MAG1 protein (MAG1), Toxoplasma gondii

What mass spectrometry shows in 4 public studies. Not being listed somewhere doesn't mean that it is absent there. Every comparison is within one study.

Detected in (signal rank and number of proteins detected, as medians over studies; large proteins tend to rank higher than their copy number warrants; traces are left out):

  cultured cells	#150 of 2600 (1 study)

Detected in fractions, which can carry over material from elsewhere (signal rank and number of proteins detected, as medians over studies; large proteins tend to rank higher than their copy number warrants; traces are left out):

  tachyzoites, cytoskeleton	#96 of 980 (1 study)
  conoid	#320 of 1900 (1 study)

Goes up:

  cultured human cells; Toxoplasma gondii infection vs uninfected: quantified only in infected (n=6)
  mitochondria enriched from cultured human cells; Toxoplasma gondii infection vs uninfected: quantified only in infected (n=3)